== PF3D7_1235100 Hyaluronan/mRNA-binding protein domain-containing protein in Plasmodium falciparum [Q8I571] ==

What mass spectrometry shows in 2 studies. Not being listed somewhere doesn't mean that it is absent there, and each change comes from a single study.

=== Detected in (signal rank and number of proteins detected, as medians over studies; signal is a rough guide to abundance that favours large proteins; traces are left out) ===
* stage V gametocytes  #88 of 2300 (1 study)
* cultured cells  #1700 of 4100 (1 study)

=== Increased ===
* Plasmodium falciparum IGP2 gametocytes in cultured human red blood cells | DPL deletion vs wild type, day 9 | 2.8-fold (n=4)